Sus scrofa B-cell receptor-associated protein 31 isoform X2 (XP_005674061.1)

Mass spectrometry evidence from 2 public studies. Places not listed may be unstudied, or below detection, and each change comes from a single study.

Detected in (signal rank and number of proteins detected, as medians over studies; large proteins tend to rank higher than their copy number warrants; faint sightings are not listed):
  muscle satellite cells  no. 300 of 2700 (1 study)
  skeletal muscle  no. 520 of 1400 (1 study)
  heart  no. 940 of 1700 (1 study)